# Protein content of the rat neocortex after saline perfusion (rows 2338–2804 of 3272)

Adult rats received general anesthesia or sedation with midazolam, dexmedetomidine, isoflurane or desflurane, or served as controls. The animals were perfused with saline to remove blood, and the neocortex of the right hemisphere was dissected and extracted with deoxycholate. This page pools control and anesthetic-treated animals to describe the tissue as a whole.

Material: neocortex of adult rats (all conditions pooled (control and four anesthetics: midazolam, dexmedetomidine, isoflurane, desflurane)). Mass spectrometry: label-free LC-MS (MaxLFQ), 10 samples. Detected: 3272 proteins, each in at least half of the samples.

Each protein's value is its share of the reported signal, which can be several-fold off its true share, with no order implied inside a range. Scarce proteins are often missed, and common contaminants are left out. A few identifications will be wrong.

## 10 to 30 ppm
symbol	name
A0A0G2JTW9	
A0A0G2JZ56	
A0A0G2K226	
A1i3	Alpha-1-inhibitor 3
Abcf1	ATP-binding cassette sub-family F member 1
Abhd3	Phospholipase ABHD3
Abraxas2	Abraxas 2, BRISC complex subunit
Acads	Short-chain specific acyl-CoA dehydrogenase, mitochondrial
Acap2	Arf-GAP with coiled-coil, ANK repeat and PH domain-containing protein 2
Acin1	Apoptotic chromatin condensation inducer in the nucleus
Acot13	Acyl-CoA thioesterase 13
Acsf3	Acyl-CoA synthetase family member 3
Adam10	Disintegrin and metalloproteinase domain-containing protein 10
Adcy5	Adenylate cyclase type 5
Adgrb1	Adhesion G protein-coupled receptor B1
Adgrb3	Adhesion G protein-coupled receptor B3
Adpgk	ADP-dependent glucokinase
Agpat1	1-acyl-sn-glycerol-3-phosphate acyltransferase
Agt	Angiotensinogen
Akt3	RAC-gamma serine/threonine-protein kinase
Anp32b	Acidic leucine-rich nuclear phosphoprotein 32 family member B
Anp32e	Acidic leucine-rich nuclear phosphoprotein 32 family member E
Ap1s1	
Aplp2	Amyloid beta precursor like protein 2
Apool	MICOS complex subunit
Appl2	DCC-interacting protein 13-beta
Arfgef3	ARFGEF family member 3
Arhgap21	Rho GTPase-activating protein 21
Arhgap23	Rho GTPase activating protein 23
Arhgap26	Rho GTPase-activating protein 26
Arhgap5	Rho GTPase-activating protein 5
Arl15	ADP-ribosylation factor-like protein 15
Arl6	ADP-ribosylation factor-like protein 6
Arpp21	
Arsa	Arylsulfatase A
Asap2	ArfGAP with SH3 domain, ankyrin repeat and PH domain 2
Asmtl	Acetylserotonin O-methyltransferase-like
Asphd2	Aspartate beta-hydroxylase domain-containing protein 2
Atg2b	Autophagy related 2B
Atl2	Atlastin GTPase 2
Atp6ap2	Renin receptor
Atpaf1	ATP synthase mitochondrial F1 complex assembly factor 1
Avl9	AVL9 cell migration associated
Babam1	BRISC and BRCA1-A complex member 1
Babam2	BRISC and BRCA1-A complex member 2
Bag5	BAG family molecular chaperone regulator 5
Bcam	Basal cell adhesion molecule
Bcap29	B-cell receptor-associated protein
Bckdha	2-oxoisovalerate dehydrogenase subunit alpha, mitochondrial
Bckdk	Branched-chain alpha-ketoacid dehydrogenase kinase
Bclaf1	BCL2-associated transcription factor 1, isoform CRA_a
Bpgm	Phosphoglycerate mutase
Brox	BRO1 domain-containing protein BROX
C19h1orf198	Similar to human chromosome 1 open reading frame 198
C1h11orf58	Small acidic protein
C1ql3	Adiponectin j
C2cd4c	
Cacna1a	Voltage-dependent P/Q-type calcium channel subunit alpha-1A
Cacna2d2	Voltage-dependent calcium channel subunit alpha-2/delta-2
Cacnb3	Voltage-dependent L-type calcium channel subunit beta-3
Cacng2	Voltage-dependent calcium channel gamma-2 subunit
Cadps	
Calcoco1	Calcium-binding and coiled-coil domain-containing protein 1
Cald1	Non-muscle caldesmon
Camk1	Calcium/calmodulin-dependent protein kinase type 1
Camk2n1	Calcium/calmodulin-dependent protein kinase II inhibitor 1
Capn5	Calpain-5
Cars2	Probable cysteine--tRNA ligase, mitochondrial
Cbr3	Carbonyl reductase [NADPH] 3
Cbr4	3-oxoacyl-[acyl-carrier-protein] reductase
Cbx5	Cbx5 protein
Ccdc22	Coiled-coil domain-containing protein 22
Ccdc93	Coiled-coil domain-containing protein 93
Cd99	Cd99 protein
Cdip1	Cell death-inducing p53-target protein 1
Celf1	CUGBP Elav-like family member 1
Cenpv	Centromere protein V
Cep170	Centrosomal protein of 170 kDa
Chchd4	Mitochondrial intermembrane space import and assembly protein 40
Chid1	Chitinase domain-containing protein 1
Chmp1b2	Charged multivesicular body protein 1B2
Chmp2a	
Chmp3	Charged multivesicular body protein 3
Chmp7	Charged multivesicular body protein 7
Ckap4	Cytoskeleton-associated protein 4
Clpb	Mitochondrial disaggregase
Clptm1	
Cluh	Clustered mitochondria protein homolog
Clvs2	Clavesin-2
Coa3	Cytochrome c oxidase assembly factor 3
Commd9	COMM domain containing 9
Copz1	Coatomer subunit zeta
Coro2a	Coronin
Cox17	Cytochrome c oxidase copper chaperone
Cpped1	Serine/threonine-protein phosphatase CPPED1
Cpsf6	Cleavage and polyadenylation specificity factor subunit 6
Cpt2	Carnitine O-palmitoyltransferase 2, mitochondrial
Creld1	Protein disulfide isomerase Creld1
Crip1	Cysteine-rich protein 1
Crtac1	Cartilage acidic protein 1
Cryzl1	Crystallin zeta like 1
Csnk1a1	Casein kinase I isoform alpha
Ctsa	
Cul4a	Cullin-4A
Cybc1	Cytochrome b-245 chaperone 1
D2hgdh	D-2-hydroxyglutarate dehydrogenase, mitochondrial
Dad1	Dolichyl-diphosphooligosaccharide--protein glycosyltransferase subunit DAD1
Ddhd2	DDHD domain containing 2
Dek	Protein DEK
Denr	Density-regulated protein
Dhx15	RNA helicase
Diablo	Diablo IAP-binding mitochondrial protein
Dip2c	Disco-interacting protein 2 homolog C
Dis3l2	DIS3-like exonuclease 2
Dkk3	Dickkopf-related protein 3
Dmxl1	DmX-like protein 1
Dnajb11	DnaJ homolog subfamily B member 11
Edf1	Endothelial differentiation-related factor 1
Eef1e1	
Eefsec	Eukaryotic elongation factor, selenocysteine-tRNA-specific
Ehd4	EH-domain containing 4
Eif3h	Eukaryotic translation initiation factor 3 subunit H
Elavl3	ELAV-like protein
Elmo2	Engulfment and cell motility 2
Emc2	ER membrane protein complex subunit 2
Emc8	ER membrane protein complex subunit 8
Ephx1	Epoxide hydrolase 1
Eps15	Epidermal growth factor receptor pathway substrate 15
Erc1	ELKS/Rab6-interacting/CAST family member 1
Ermp1	Endoplasmic reticulum metallopeptidase 1
Esyt1	Extended synaptotagmin-1
Esyt2	Extended synaptotagmin-2
Fam91a1	Fam91a1 protein
Fbxo7	F-box only protein 7
Fibp	Fibp protein
Fkbp15	Peptidyl-prolyl cis-trans isomerase
Fkbp1b	Peptidyl-prolyl cis-trans isomerase FKBP1B
Flii	Protein flightless-1 homolog
Flnb	Filamin B
Fmn2	Formin 2
Fsd1l	Fibronectin type III and SPRY domain containing 1-like
Fxr2	Fxr2 protein
Gabarapl1/Gabarap	Gamma-aminobutyric acid receptor-associated protein-like 1
Gabra3	Gamma-aminobutyric acid receptor subunit alpha-3
Galm	Galactose mutarotase
Gca	Grancalcin
Gcn1	Stalled ribosome sensor GCN1
Gde1	Glycerophosphodiester phosphodiesterase 1
Get4	Sad1 and UNC84 domain containing 1
Gfod1	
Gga1	Golgi associated, gamma adaptin ear containing, ARF binding protein 1
Gla	Alpha-galactosidase
Gldc	Glycine cleavage system P protein
Gnpda1	Glucosamine-6-phosphate isomerase
Grm7	Metabotropic glutamate receptor 7
Gss	Glutathione synthetase
Gys1	Glycogen [starch] synthase, muscle
H2afy2	Core histone macro-H2A
Habp4	Intracellular hyaluronan-binding protein 4
Hdac6	Protein deacetylase HDAC6
Hexb	Beta-hexosaminidase subunit beta
Hid1	HID1 domain containing
Ide	Insulin-degrading enzyme
Inpp5a	Inositol polyphosphate-5-phosphatase A
Ipcef1	Interactor protein for cytohesin exchange factors 1
Iqsec3	IQ motif and SEC7 domain-containing protein 3
Isoc2b	Isochorismatase domain containing 2b
Itfg1	T-cell immunomodulatory protein
Itm2b	Integral membrane protein 2B
Itm2c	Integral membrane protein 2C
Jagn1	Protein jagunal homolog 1
Jup	Junction plakoglobin
Kcnq2	Potassium voltage-gated channel subfamily KQT member 2
Kif3b	Kinesin-like protein
Kifap3	Kinesin-associated protein 3
Kpna4	Importin subunit alpha
Kpna6	Importin subunit alpha
L2hgdh	L-2-hydroxyglutarate dehydrogenase, mitochondrial
Lamtor5	Ragulator complex protein LAMTOR5
Larp1	La ribonucleoprotein 1, translational regulator
Limch1	LIM and calponin homology domains 1
Lin7b	Protein lin-7 homolog B
Lman1	Protein ERGIC-53
Lmbrd2	LMBR1 domain containing 2
Lnpep	Leucyl-cystinyl aminopeptidase
LOC100912478	Vacuolar ATPase assembly integral membrane protein Vma21
Lpcat4	Lysophosphatidylcholine acyltransferase 4
Lrrc4b	Leucine-rich repeat-containing protein 4B
Lsm12	LSM12 homolog
Lsm2	LSM2 homolog, U6 small nuclear RNA and mRNA degradation associated
Lypla1	Acyl-protein thioesterase 1
Lzic	Protein LZIC
Lztfl1	Leucine zipper transcription factor-like protein 1
Maip1	m-AAA protease-interacting protein 1, mitochondrial
Map2k2	Dual specificity mitogen-activated protein kinase kinase 2
Marchf5	E3 ubiquitin-protein ligase MARCHF5
Mbnl2	Muscleblind-like protein 2
Mboat7	Leukocyte receptor cluster member 4
Mcee	Methylmalonyl CoA epimerase
Mesd	LRP chaperone MESD
Metap1	Methionine aminopeptidase 1
Metap2	Methionine aminopeptidase 2
Mfsd4a	Major facilitator superfamily domain-containing protein 4A
Micu1	Calcium uptake protein 1, mitochondrial
Micu3	Calcium uptake protein 3, mitochondrial
Mien1	Migration and invasion enhancer 1
Mon2	Protein MON2 homolog
Mpc1	Mitochondrial pyruvate carrier 1
Mtmr2	Phosphatidylinositol-3,5-bisphosphate 3-phosphatase MTMR2
Myadm	Myeloid-associated differentiation marker
Myg1	MYG1 exonuclease
Myh11	Myosin-11
Naga	Alpha-N-acetylgalactosaminidase
Ncln	BOS complex subunit NCLN
Ndel1	Nuclear distribution protein nudE-like 1
Ndufaf4	NADH dehydrogenase [ubiquinone] 1 alpha subcomplex assembly factor 4
Nme3	Nucleoside diphosphate kinase
Nol3	Nucleolar protein 3
Nova1	RNA-binding protein Nova-1
Nova2	NOVA alternative splicing regulator 2
Nqo1	NAD(P)H dehydrogenase [quinone] 1
Nrxn2	Neurexin-2
Nt5c3a	5-nucleotidase
Nudt21	Cleavage and polyadenylation specificity factor subunit 5
Nudt5	ADP-sugar pyrophosphatase
Nudt9	ADP-ribose pyrophosphatase, mitochondrial
Ocrl	Inositol polyphosphate 5-phosphatase OCRL
Osbpl6	Oxysterol-binding protein
Osbpl8	Oxysterol-binding protein
Oscp1	Protein OSCP1
Ostf1	Osteoclast-stimulating factor 1
Oxsr1	Serine/threonine-protein kinase OSR1
Pabpn1	Polyadenylate-binding protein 2
Pacs2	Phosphofurin acidic cluster sorting protein 2
Pam	Peptidylglycine alpha-amidating monooxygenase
Pam16	Presequence translocase associated motor 16
Pank4	4'-phosphopantetheine phosphatase
Pbdc1	Polysaccharide biosynthesis domain containing 1
Pcdh9	Protocadherin 9
Pcp4l1	Pcp4l1 protein
Pcyox1l	Pcyox1l protein
Pde10a	cAMP and cAMP-inhibited cGMP 3',5'-cyclic phosphodiesterase 10A
Pdp1	[Pyruvate dehydrogenase [acetyl-transferring]]-phosphatase 1, mitochondrial
Pecr	Peroxisomal trans-2-enoyl-CoA reductase
Pex14	Peroxisomal membrane protein PEX14
Pgap1	GPI inositol-deacylase
Pgbd5	PiggyBac transposable element derived 5
Phaf1	Phagosome assembly factor 1
Pick1	PRKCA-binding protein
Pigs	GPI-anchor transamidase component PIGS
Pik3r4	Phosphoinositide 3-kinase regulatory subunit 4
Pitrm1	Pitrilysin metalloproteinase 1
Pkia	cAMP-dependent protein kinase inhibitor alpha
Plbd2	Putative phospholipase B-like 2
Plcg1	1-phosphatidylinositol 4,5-bisphosphate phosphodiesterase gamma-1
Pls1	Plastin 1
Pmch	Pro-MCH
Pmpcb	Mitochondrial-processing peptidase subunit beta
Ppih	Peptidyl-prolyl cis-trans isomerase
Ppp1r12b	Protein phosphatase 1 regulatory subunit
Ppp2r2d	Serine/threonine-protein phosphatase 2A 55 kDa regulatory subunit B delta isoform
Ppp2r5a	Serine/threonine-protein phosphatase 2A 56 kDa regulatory subunit
Ppp2r5b	Serine/threonine-protein phosphatase 2A 56 kDa regulatory subunit beta isoform
Ppp6c	Serine/threonine-protein phosphatase 6 catalytic subunit
Ppp6r2	Protein phosphatase 6, regulatory subunit 2
Ppp6r3	Protein phosphatase 6, regulatory subunit 3
Praf2	PRA1 family protein
Prkce	Protein kinase C
Prkra	Interferon-inducible double-stranded RNA-dependent protein kinase activator A
Prpsap1	Phosphoribosyl pyrophosphate synthase-associated protein 1
Prrc2a	Protein PRRC2A
Prrt1	Proline-rich transmembrane protein 1
Prxl2b	Prostamide/prostaglandin F synthase
Psd3	
Ptgr3	15-oxoprostaglandin 13-reductase
Ptn	Pleiotrophin
Ptp4a2	Protein tyrosine phosphatase type IVA 2
Ptpn5	Tyrosine-protein phosphatase non-receptor type 5
Ptpn9	Tyrosine-protein phosphatase non-receptor type 9
Ptpre	Receptor-type tyrosine-protein phosphatase epsilon
Ptrhd1	peptidyl-tRNA hydrolase
Purg	Purine-rich element binding protein G
Pycr2	Pyrroline-5-carboxylate reductase 2
Rab33b	small monomeric GTPase
Rab4a	Ras-related protein Rab-4A
Rac3	Rac family small GTPase 3
Ralgapa1	Ral GTPase-activating protein subunit alpha-1
Ralgapb	Ral GTPase-activating protein subunit beta
Rasa3	Ras GTPase-activating protein 3
Rasal2	RAS protein activator like 2
Rbbp7	Histone-binding protein RBBP7
Rbm39	RNA-binding protein 39
Rdh11	NADP-retinol dehydrogenase
Reep1	Receptor expression-enhancing protein
Renbp	N-acylglucosamine 2-epimerase
Rer1	Protein RER1
Rexo2	Oligoribonuclease, mitochondrial
Rftn2	Raftlin family member 2
Rgs14	Regulator of G-protein signaling 14
Rgs17	Regulator of G-protein signaling 17
Rilpl1	RILP-like protein 1
Rlbp1	Retinaldehyde-binding protein 1
Rnf214	Ring finger protein 214
Ro60	RNA-binding protein RO60
Rpl38	Large ribosomal subunit protein eL38
Rragc	Ras-related GTP-binding protein
Rtn4ip1	
Rundc3a	RUN domain-containing protein 3A
S1pr5	Sphingosine 1-phosphate receptor 5
Sars2	Serine--tRNA ligase, mitochondrial
Scamp4	Secretory carrier-associated membrane protein 4
Scfd1	Sec1 family domain-containing protein 1
Scg3	Secretogranin-3
Scn1a	Sodium channel protein type 1 subunit alpha
Sco1	
Scoc	Short coiled-coil protein
Scyl2	SCY1-like protein 2
Sdc4	Syndecan-4
Sdr39u1	Short chain dehydrogenase/reductase family 39U, member 1
Sec23ip	SEC23-interacting protein
Sec61b	
Serpinb9	
Serpine2	Glia-derived nexin
Serpinh1	Serpin H1
Sf3a1	Splicing factor 3A subunit 1
Sf3b2	Splicing factor 3b, subunit 2
Shisa4	Proline rich membrane protein
Shisa7	Shisa family member 7
Sirt3	NAD-dependent protein deacetylase
Skic8	Superkiller complex protein 8
Slc22a23	Solute carrier family 22 member 23
Slc25a18	Mitochondrial glutamate carrier 2
Slc25a23	Mitochondrial adenyl nucleotide antiporter SLC25A23
Slc25a51	Mitochondrial nicotinamide adenine dinucleotide transporter SLC25A51
Slc39a10	Solute carrier family 39 member 10
Snrpepl2	Small nuclear ribonucleoprotein E
Snrpf	Small nuclear ribonucleoprotein F
Snta1	Alpha-1-syntrophin
Snx30	Sorting nexin-30
Spcs2	Signal peptidase complex subunit 2
Specc1	Sperm antigen with calponin homology and coiled-coil domains 1
Srp54	Signal recognition particle subunit SRP54
Srsf5	Serine/arginine-rich splicing factor 5
Stard10	StAR-related lipid transfer domain containing 10
Stt3a	Dolichyl-diphosphooligosaccharide--protein glycosyltransferase subunit STT3A
Stt3b	Dolichyl-diphosphooligosaccharide--protein glycosyltransferase subunit STT3B
Stxbp3	Syntaxin binding protein 3
Sult1d1	Sulfotransferase 1 family member D1
Suox	Sulfite oxidase, mitochondrial
Surf1	Surfeit locus protein 1
Svip	Small VCP/p97-interacting protein
Svop	Synaptic vesicle 2-related protein
Syap1	Synapse-associated protein 1
Synj2bp	Synaptojanin-2-binding protein
Synrg	Synergin gamma
Taok1	Serine/threonine-protein kinase TAO1
Tbc1d9b	TBC1 domain family member 9B
Tbce	Tubulin-specific chaperone E
Tdrkh	Tudor and KH domain containing
Tfrc	Transferrin receptor protein 1
Them6	Protein THEM6
Timm10b	Mitochondrial import inner membrane translocase subunit Tim10 B
Timm22	Mitochondrial import inner membrane translocase subunit Tim22
Tm9sf2	Transmembrane 9 superfamily member 2
Tmed7	Transmembrane emp24 domain-containing protein 7
Tmem126a	Transmembrane protein 126A
Tmem14c	Transmembrane protein 14C
Tmem160	
Tmem263	RGD1563325 protein
Tnc	Tenascin
Tomm20	Mitochondrial import receptor subunit TOM20 homolog
Tomm22	Mitochondrial import receptor subunit TOM22 homolog
Tpm2	Tropomyosin beta chain
Tpr	Nucleoprotein TPR
Trappc2l	Trafficking protein particle complex subunit 2-like protein
Trappc6b	Trafficking protein particle complex subunit 6B
Trim23	E3 ubiquitin-protein ligase TRIM23
Trim32	E3 ubiquitin-protein ligase TRIM32
Tspan7	Tetraspanin
Ttc1	Tetratricopeptide repeat protein 1
Ttc19	Tetratricopeptide repeat protein 19, mitochondrial
Ttyh3	Protein tweety homolog
Tubg1	Tubulin gamma-1 chain
Txndc12	Thioredoxin domain-containing protein 12
Txndc5	Thioredoxin domain-containing protein 5
U2af1l4	Splicing factor U2AF 26 kDa subunit
Ube4a	Ubiquitin conjugation factor E4 A
Ubl4a	Ubiquitin-like protein 4A
Ufd1	Ubiquitin recognition factor in ER-associated degradation protein 1
Urod	Uroporphyrinogen decarboxylase
Usp15	Ubiquitin carboxyl-terminal hydrolase 15
Usp24	Ubiquitin carboxyl-terminal hydrolase
Usp46	Ubiquitin carboxyl-terminal hydrolase 46
Vac14	Protein VAC14 homolog
Vkorc1l1	Vitamin K epoxide reductase complex subunit 1-like protein 1
Vmp1	Vacuole membrane protein 1
Vps11	Vacuolar protein sorting-associated protein 11 homolog
Vps13c	Vacuolar protein sorting 13 homolog C
Vti1b	Vesicle transport through interaction with t-SNAREs homolog 1B
Washc5	WASH complex subunit 5
Wdr26	WD repeat-containing protein 26
Wdr54	WD repeat domain 54
Wipi2	WD repeat domain phosphoinositide-interacting protein 2
Zmpste24	CAAX prenyl protease
Znrd2	Zinc ribbon domain containing 2
Zyx	Zyxin

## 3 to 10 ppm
gene	description
Acox1	Peroxisomal acyl-coenzyme A oxidase 1
Arl1	ADP-ribosylation factor-like protein 1
Atat1	Alpha-tubulin N-acetyltransferase 1
Atl3	Atlastin-3
C9h2orf88	Small membrane A-kinase anchor protein
Cacnb1	Voltage-dependent L-type calcium channel subunit beta-1
Ccdc51	Mitochondrial potassium channel
Cdc42ep1	Cdc42 effector protein 1
Chmp1a	Charged multivesicular body protein 1A
Chmp5	Charged multivesicular body protein 5
Chrm1	Muscarinic acetylcholine receptor M1
Coq5	2-methoxy-6-polyprenyl-1,4-benzoquinol methylase, mitochondrial
Csad	Cysteine sulfinic acid decarboxylase
Csnk1g3/Csnk1g2	Casein kinase I isoform gamma-3
Dock4	Dedicator of cytokinesis protein 4
Dusp15	Dual specificity protein phosphatase 15
Entpd2	Ectonucleoside triphosphate diphosphohydrolase 2
Fam241b	Family with sequence similarity 241 member B, pseudogene 1
G3bp1	Ras GTPase-activating protein-binding protein 1
Gabrb1	Gamma-aminobutyric acid receptor subunit beta-1
Gid8	
Gmpr2	GMP reductase
Gpc4	Glypican 4
Hectd4	
Hmgcl	Hydroxymethylglutaryl-CoA lyase, mitochondrial
Ilk	Scaffold protein ILK
Itsn2	Intersectin 2
Kiaa1671	KIAA1671 homolog
LOC100911713	
Lsm8	
Luc7l2	RNA-binding protein Luc7-like
Lyrm4	LYR motif containing 4
Lysmd1	LysM and putative peptidoglycan-binding domain-containing protein 1
Macrod1	ADP-ribose glycohydrolase MACROD1
Mrps9	
Nck2	Cytoplasmic protein
Nrbp1	Nuclear receptor-binding protein
P2rx7	P2X purinoceptor 7
Pabpc4	Polyadenylate-binding protein
Phkb	Phosphorylase b kinase regulatory subunit
Pitpnb	Phosphatidylinositol transfer protein beta isoform
Plxnb2	Plexin B2
Pmm2	Phosphomannomutase
Rab15	Ras-related protein Rab-15
Rab27b	Ras-related protein Rab-27B
Raly	RCG37353, isoform CRA_b
Robo2	Roundabout guidance receptor 2
Sdf2	Stromal cell derived factor 2
Sh2d5	
Snap29	Synaptosomal-associated protein 29
Sncg	Gamma-synuclein
Snrpc	U1 small nuclear ribonucleoprotein C
Spg7	Mitochondrial inner membrane m-AAA protease component paraplegin
Stat1	Signal transducer and activator of transcription
Tm9sf3	Transmembrane 9 superfamily member
Tmem132b	
Trappc5	Trafficking protein particle complex subunit 5
Ube3a	HECT-type E3 ubiquitin transferase
Ubxn4	UBX domain-containing protein 4
Uqcc1	Ubiquinol-cytochrome c reductase complex assembly factor 1
Vti1a	Vesicle transport through interaction with t-SNAREs homolog 1A